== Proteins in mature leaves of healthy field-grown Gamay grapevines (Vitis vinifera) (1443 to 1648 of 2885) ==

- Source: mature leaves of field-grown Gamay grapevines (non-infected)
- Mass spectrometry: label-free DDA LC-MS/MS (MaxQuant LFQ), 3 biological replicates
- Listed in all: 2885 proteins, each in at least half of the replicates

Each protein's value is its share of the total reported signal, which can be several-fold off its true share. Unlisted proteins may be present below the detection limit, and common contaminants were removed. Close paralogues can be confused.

rank,gene,protein_name,amount (ppm),detected_in
1443,VIT_19s0015g01270,Proteasome activator subunit 4,21,3/3
1444,VIT_11s0016g05300,heme oxygenase (biliverdin-producing),21,3/3
1445,VITISV_043507,STI1 domain-containing protein,21,3/3
1446,VIT_06s0004g07150,40S ribosomal protein S4,21,3/3
1447,VIT_06s0009g01130,Molybdopterin biosynthesis protein CNX1,20,3/3
1448,VIT_07s0005g05790,Vesicle-associated membrane protein 726,20,3/3
1449,VITISV_028729,DNAJ-containing protein X-domain domain-containing protein,20,3/3
1450,VIT_01s0010g02180,Uncharacterized protein,20,3/3
1451,rps12-A,Small ribosomal subunit protein uS12cz/uS12cy,20,3/3
1452,VIT_09s0002g01040,Subtilisin-like protease SBT1.4,20,3/3
1453,VIT_06s0004g01880,Bacterial surface antigen (D15) domain-containing protein,20,3/3
1454,VITISV_033223,Stress-related protein,20,3/3
1455,VIT_15s0021g00480,Dynamin-related protein 1E,20,3/3
1456,VIT_02s0025g04540,SPX domain-containing protein,20,3/3
1457,VIT_09s0018g01870,D-3-phosphoglycerate dehydrogenase,20,3/3
1458,VIT_03s0097g00510,Oligopeptide transporter 4,20,3/3
1459,VIT_17s0000g09620,"Rhodanese-like domain-containing protein 11, chloroplastic",20,3/3
1460,VIT_04s0008g01170,AAA+ ATPase domain-containing protein,20,3/3
1461,VIT_11s0065g00940,CpSecY,20,3/3
1462,VIT_12s0034g02440,Disease resistance RPP13-like protein 1,20,2/3
1463,VIT_14s0068g01280,V-type proton ATPase subunit C,20,3/3
1464,VIT_14s0068g00720,Ribonuclease,20,3/3
1465,VIT_11s0052g01600,Glycosyltransferase,20,3/3
1466,VIT_08s0056g00040,Uncharacterized protein,20,3/3
1467,VIT_12s0057g00260,NADH:ubiquinone reductase (non-electrogenic),20,3/3
1468,VIT_04s0023g03690,Proteasome subunit alpha type,20,3/3
1469,VIT_14s0171g00130,Ribulose-phosphate 3-epimerase,20,3/3
1470,VIT_09s0002g02200,Protein ROOT HAIR DEFECTIVE 3 homolog,20,3/3
1471,VIT_13s0019g04410,Dolichyl-diphosphooligosaccharide--protein glycosyltransferase subunit 1,20,3/3
1472,VITISV_016626,MIR domain-containing protein,20,3/3
1473,VITISV_000883,Thioredoxin domain-containing protein,20,3/3
1474,VIT_08s0007g02840,Uncharacterized protein,20,3/3
1475,VIT_10s0071g01060,Pyruvate kinase,20,3/3
1476,VIT_19s0177g00310,Tryptophan synthase,20,3/3
1477,VIT_18s0001g14040,Endoglucanase,20,3/3
1478,VIT_11s0052g00030,K Homology domain-containing protein,20,3/3
1479,VIT_00s0868g00020,Histone H2A,19,3/3
1480,VITISV_002890,Metal-independent phosphoserine phosphatase,19,3/3
1481,VIT_14s0006g01990,W2 domain-containing protein,19,3/3
1482,VIT_12s0035g01840,Cullin-associated NEDD8-dissociated protein 1,19,3/3
1483,VIT_04s0023g00670,W2 domain-containing protein,19,3/3
1484,VIT_16s0050g00710,DUF7733 domain-containing protein,19,3/3
1485,VIT_07s0031g01420,ABC1 atypical kinase-like domain-containing protein,19,3/3
1486,VIT_12s0057g00400,threonine--tRNA ligase,19,3/3
1487,VIT_08s0105g00430,"Omega-3 fatty acid desaturase, chloroplastic",19,3/3
1488,VIT_10s0116g00550,Dolichyl-diphosphooligosaccharide--protein glycosyltransferase subunit 3B,19,3/3
1489,VIT_01s0011g01680,"Chaperonin 60 subunit alpha 2, chloroplastic",19,3/3
1490,VIT_14s0006g00350,Glutamine synthetase,19,3/3
1491,VIT_16s0050g00390,Oxalate--CoA ligase,19,3/3
1492,VIT_07s0005g00840,Ribosomal protein L19,19,3/3
1493,hsp101,Chaperone protein ClpB1,19,3/3
1494,VIT_17s0000g02260,Aldose 1-epimerase,19,2/3
1495,nuoI,Uncharacterized protein,19,3/3
1496,VIT_18s0001g15600,Vacuolar protein sorting-associated protein 45-like,19,2/3
1497,VIT_03s0038g04560,40S ribosomal protein S25,19,3/3
1498,VIT_13s0019g02360,Delta-1-pyrroline-5-carboxylate synthase,19,3/3
1499,VIT_08s0056g01070,Protein DETOXIFICATION,19,3/3
1500,VIT_04s0008g05730,Sucrose-phosphate synthase,19,2/3
1501,VIT_06s0004g05960,Maternal effect embryo arrest 59,19,3/3
1502,VIT_00s0225g00050,Protein DETOXIFICATION,19,3/3
1503,VIT_08s0040g01360,histidine--tRNA ligase,19,3/3
1504,VIT_12s0035g02110,Glutathione transferase,19,3/3
1505,VIT_19s0014g02750,Vesicle-fusing ATPase,19,3/3
1506,VITISV_041751,"Rubisco accumulation factor 1, chloroplastic",19,3/3
1507,VIT_15s0048g01170,Subtilisin-like protease SBT1.1,19,3/3
1508,VIT_10s0405g00030,Inositol-1-monophosphatase,19,3/3
1509,VIT_01s0011g04800,Nicotinate-nucleotide pyrophosphorylase [carboxylating],19,3/3
1510,VITISV_012454,"Dihydrodipicolinate reductase-like protein CRR1, chloroplastic",19,3/3
1511,VIT_14s0060g01630,Eukaryotic translation initiation factor 3 subunit A,19,3/3
1512,VIT_08s0032g00910,FAS1 domain-containing protein,19,3/3
1513,VIT_13s0019g01240,Actin-1,19,3/3
1514,VITISV_040193,Legumain prodomain domain-containing protein,19,3/3
1515,VIT_05s0020g03430,Imidazoleglycerol-phosphate dehydratase,19,3/3
1516,A2SXS2,Uricase,19,3/3
1517,VIT_04s0023g01800,Maf-like protein,19,3/3
1518,VIT_05s0029g00020,60S ribosomal protein L13a-4,18,3/3
1519,VIT_17s0000g01740,Putative aspartyl aminopeptidase,18,3/3
1520,VIT_07s0031g01230,Ribosomal protein eL8/eL30/eS12/Gadd45 domain-containing protein,18,3/3
1521,VIT_16s0098g01900,Pectinesterase,18,3/3
1522,VIT_12s0028g01820,Aspartate aminotransferase,18,3/3
1523,VIT_19s0015g01040,Uncharacterized protein,18,3/3
1524,VIT_15s0021g01850,Peptidylprolyl isomerase,18,3/3
1525,VITISV_032172,Methionine aminopeptidase,18,3/3
1526,VIT_07s0031g01540,4-alpha-glucanotransferase,18,3/3
1527,rps7-A,Small ribosomal subunit protein uS7cz/uS7cy,18,3/3
1528,VIT_14s0068g02070,Peptidase M48 domain-containing protein,18,3/3
1529,VITISV_023376,HMG box domain-containing protein,18,3/3
1530,VIT_05s0020g03130,Phytocyanin domain-containing protein,18,3/3
1531,VIT_05s0136g00140,Protein kinase domain-containing protein,18,3/3
1532,VIT_09s0002g07210,Chaperone protein DnaJ,18,3/3
1533,VIT_09s0054g00710,Uncharacterized protein,18,2/3
1534,VIT_13s0019g00040,Beta-hexosaminidase,18,3/3
1535,VITISV_029074,Galactokinase N-terminal domain-containing protein,18,3/3
1536,VIT_04s0023g01990,pantetheine-phosphate adenylyltransferase,18,3/3
1537,VIT_02s0012g00980,Ferredoxin,18,3/3
1538,VIT_06s0004g02890,Protein disulfide-isomerase,18,3/3
1539,VIT_14s0066g00950,Isocitrate dehydrogenase,18,3/3
1540,VIT_08s0007g04210,TRASH domain-containing protein,18,3/3
1541,VIT_08s0040g02670,Uncharacterized protein,18,3/3
1542,VITISV_037152,Disease resistance RPP13-like protein 1,18,3/3
1543,VIT_00s0601g00030,ADP-ribosylation factor-like protein 8a,18,3/3
1544,VIT_03s0038g04010,Damage-control phosphatase ARMT1-like metal-binding domain-containing protein,18,3/3
1545,VIT_02s0087g00490,Methanol O-anthraniloyltransferase,18,3/3
1546,VIT_07s0031g03150,Enoyl reductase (ER) domain-containing protein,18,3/3
1547,VIT_10s0071g01010,Armadillo-like repeats domain-containing protein,18,3/3
1548,VIT_19s0090g01820,"DUF21 domain-containing protein, chloroplastic",18,3/3
1549,VIT_12s0142g00330,"Copper-transporting ATPase PAA1, chloroplastic",18,3/3
1550,VIT_14s0171g00490,Glucose-6-phosphate 1-dehydrogenase,18,3/3
1551,VIT_06s0004g08350,"ABC transporter B family member 25, mitochondrial",17,3/3
1552,VIT_17s0000g09870,MI domain-containing protein,17,3/3
1553,VIT_14s0083g00110,allene-oxide cyclase,17,3/3
1554,VIT_05s0077g01940,Acyl-CoA dehydrogenase IBR3,17,3/3
1555,VIT_08s0056g00820,Cysteine synthase,17,3/3
1556,PIP2,Aquaporin PIP22,17,3/3
1557,VIT_09s0002g01630,Band 7 domain-containing protein,17,3/3
1558,VIT_02s0012g01330,Arf-GAP domain-containing protein,17,3/3
1559,VIT_14s0066g00610,Titin-like,17,3/3
1560,VIT_01s0146g00120,Amidohydrolase-related domain-containing protein,17,3/3
1561,VIT_18s0001g06590,"RNA-binding protein CP33, chloroplastic",17,3/3
1562,VIT_11s0016g02650,60S ribosomal protein L31,17,3/3
1563,VIT_15s0048g01750,Fasciclin-like arabinogalactan protein 10,17,3/3
1564,VIT_03s0063g00610,Enoyl reductase (ER) domain-containing protein,17,3/3
1565,VITISV_014339,Uncoupling protein,17,3/3
1566,VITISV_016119,Methylenetetrahydrofolate reductase,17,3/3
1567,VIT_12s0028g02000,Phospholipase A1,17,3/3
1568,VIT_14s0060g01250,Antigenic heat-stable 120 kDa protein,17,2/3
1569,VIT_01s0127g00450,NIF system FeS cluster assembly NifU N-terminal domain-containing protein,17,3/3
1570,INT2,Putative inositol transporter,17,3/3
1571,HT6,Putative hexose transporter,17,3/3
1572,VITISV_040452,SKP1-like protein,17,3/3
1573,VIT_14s0108g01390,RING-type E3 ubiquitin transferase,17,3/3
1574,VIT_17s0000g08630,"Complex I assembly factor TIMMDC1, mitochondrial",17,2/3
1575,VIT_08s0040g02420,40S ribosomal protein S23,17,3/3
1576,VIT_19s0014g01390,phosphoenolpyruvate carboxylase,17,3/3
1577,VIT_18s0001g06520,isoamylase,17,3/3
1578,VIT_01s0011g04910,Carboxypeptidase,17,3/3
1579,VIT_00s1372g00020,GTP-binding protein YPTM2,17,3/3
1580,VIT_08s0007g03010,AB hydrolase-1 domain-containing protein,17,3/3
1581,VITISV_030413,Carotene epsilon-monooxygenase,17,3/3
1582,VIT_13s0067g02940,Amidohydrolase 3 domain-containing protein,17,3/3
1583,VIT_13s0067g01110,phosphoribosylanthranilate isomerase,17,3/3
1584,nad9,NADH dehydrogenase subunit 9,17,2/3
1585,cox2,Cytochrome c oxidase subunit 2,17,2/3
1586,VIT_02s0025g05140,ATP-dependent Clp protease proteolytic subunit,17,3/3
1587,VIT_12s0028g03490,"Dihydroorotase, mitochondrial",17,3/3
1588,VIT_01s0026g02680,"Photosynthetic NDH subunit of lumenal location 2, chloroplastic",17,3/3
1589,VIT_06s0004g04340,RRM domain-containing protein,17,3/3
1590,VIT_01s0137g00210,"Photosystem II core complex proteins psbY, chloroplastic",17,3/3
1591,VIT_09s0002g01550,phospholipid:diacylglycerol acyltransferase,17,3/3
1592,VIT_06s0080g00880,Nicalin,17,3/3
1593,VIT_07s0005g04480,Tyrosine decarboxylase 1,17,3/3
1594,VIT_06s0004g00410,Neprosin PEP catalytic domain-containing protein,17,3/3
1595,MJE1,Methyl jasmonate esterase 1,16,3/3
1596,VIT_08s0007g02030,Amino acid transporter transmembrane domain-containing protein,16,3/3
1597,VIT_14s0030g02220,"Sec-independent protein translocase protein TATA, chloroplastic",16,3/3
1598,VITISV_019239,"ADP,ATP carrier protein",16,3/3
1599,VIT_09s0002g00810,(S)-2-hydroxy-acid oxidase,16,3/3
1600,VIT_09s0002g02410,RNA-binding protein with multiple splicing 2,16,3/3
1601,VIT_00s0612g00020,Mitochondrial pyruvate carrier,16,3/3
1602,VIT_14s0068g00220,Eukaryotic translation initiation factor 3 subunit M,16,3/3
1603,VIT_06s0061g00410,ABC transporter domain-containing protein,16,3/3
1604,VIT_08s0007g07260,Tubulin alpha chain,16,3/3
1605,PDC1,Pyruvate decarboxylase 1,16,3/3
1606,VIT_14s0108g01110,plant cystathionine gamma-synthase,16,3/3
1607,VIT_17s0000g05230,Uncharacterized protein,16,3/3
1608,VIT_05s0020g01480,40S ribosomal protein S21,16,3/3
1609,VIT_16s0039g00300,Uncharacterized protein,16,3/3
1610,VIT_02s0025g01000,V-type proton ATPase subunit E,16,3/3
1611,VITISV_008965,Phosphate transporter,16,3/3
1612,VIT_11s0016g02080,Serine aminopeptidase S33 domain-containing protein,16,3/3
1613,VIT_04s0008g05490,L-ascorbate peroxidase,16,3/3
1614,VITISV_033286,WIT1/2 N-terminal helical bundle domain-containing protein,16,3/3
1615,VIT_16s0098g01130,DUF7725 domain-containing protein,16,3/3
1616,VIT_13s0158g00140,Sec16 Sec23-binding domain-containing protein,16,3/3
1617,VITISV_020007,ascorbate ferrireductase (transmembrane),16,3/3
1618,VIT_03s0088g00570,Nitrogen regulatory protein P-II-like,16,3/3
1619,VIT_14s0128g00470,DUF1995 domain-containing protein,16,3/3
1620,VIT_18s0122g00190,Uncharacterized protein,16,3/3
1621,VIT_18s0001g09220,adenine phosphoribosyltransferase,16,3/3
1622,VIT_19s0014g00830,non-specific serine/threonine protein kinase,16,3/3
1623,VIT_09s0018g01280,Uncharacterized protein,16,3/3
1624,VIT_01s0127g00270,Signal recognition particle receptor subunit beta,16,3/3
1625,VIT_07s0141g00520,Carboxypeptidase,16,3/3
1626,VIT_07s0141g00710,40S ribosomal protein S15,16,3/3
1627,VIT_06s0004g00040,Transcription factor Pur-alpha 1,16,3/3
1628,VIT_15s0048g02580,Pyruvate dehydrogenase E1 component subunit alpha,16,3/3
1629,VIT_00s2576g00010,Phosphoenolpyruvate carboxykinase (ATP),16,3/3
1630,VIT_12s0059g00230,AB hydrolase-1 domain-containing protein,16,3/3
1631,VIT_00s0551g00020,Ribosomal protein L15,16,3/3
1632,VIT_11s0037g01130,Tetraspanin-8,16,3/3
1633,CHI,Chalcone-flavonone isomerase family protein,16,3/3
1634,VIT_03s0017g02360,ABC1-like kinase,16,3/3
1635,VIT_06s0004g04930,Oxysterol-binding protein-related protein 3C,16,3/3
1636,VIT_17s0000g02520,Uncharacterized protein,16,3/3
1637,VIT_06s0061g01260,Protein TIC 100,16,3/3
1638,VIT_06s0061g01120,UDP-glucuronate decarboxylase,16,3/3
1639,VIT_04s0023g03210,60S ribosomal protein L8,16,3/3
1640,VIT_09s0002g06390,Peptide deformylase,16,3/3
1641,atp4,ATPase subunit 4,16,3/3
1642,VIT_14s0068g01460,"Inactive shikimate kinase like 1, chloroplastic",16,3/3
1643,VITISV_024563,Sucrose synthase,16,3/3
1644,VITISV_004804,Transmembrane 9 superfamily member,15,3/3
1645,VITISV_015339,serine--tRNA ligase,15,3/3
1646,VIT_01s0011g02180,RRM domain-containing protein,15,3/3
1647,VITISV_002672,Phospho-2-dehydro-3-deoxyheptonate aldolase,15,3/3
1648,VIT_16s0100g00290,L-idonate 5-dehydrogenase,15,3/3